# XP_017279684.1 – ATP synthase subunit O, mitochondrial, Kryptolebias marmoratus

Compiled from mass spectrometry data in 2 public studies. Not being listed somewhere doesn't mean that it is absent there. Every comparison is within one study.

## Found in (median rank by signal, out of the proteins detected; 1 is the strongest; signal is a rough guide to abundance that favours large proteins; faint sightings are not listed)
• forebrain	rank 89 of 1200 (1 study)
• liver	rank 110 of 800 (1 study)
• brain	rank 140 of 810 (1 study)
• gonad	rank 240 of 370 (1 study)